# Metabolites identified in fetal mouse brain in a maternal immune activation study

Maternal immune activation is a mouse model for autism-related traits in offspring. Pregnant mice receive poly I:C, a synthetic double-stranded RNA that mimics viral infection, or saline, and this study also varied exposure to Streptococcus. Fetal brains from all these conditions were pooled here and profiled by untargeted LC-MS/MS with library matching of fragment spectra.

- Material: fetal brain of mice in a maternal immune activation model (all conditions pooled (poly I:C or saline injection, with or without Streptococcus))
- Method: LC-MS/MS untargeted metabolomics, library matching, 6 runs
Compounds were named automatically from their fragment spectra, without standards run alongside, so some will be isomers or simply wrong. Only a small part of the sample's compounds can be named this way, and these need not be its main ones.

| metabolite | runs identified in |
| --- | --- |
| Glutamic acid | 6/6 |
| N6-Succinyladenosine | 6/6 |
| N6-Succinyl-AMP | 5/6 |
| Tyrosine | 4/6 |
| Inosine | 3/6 |
| Pantothenic acid | 3/6 |
| Methionine | 2/6 |

The matches are mostly amino acids (glutamic acid, tyrosine, methionine) and purine metabolites. The purine metabolites include adenylosuccinate (N6-succinyl-AMP), an intermediate of de novo purine synthesis, and its dephosphorylated form N6-succinyladenosine. Pantothenic acid, the vitamin B5 precursor of coenzyme A, was also matched.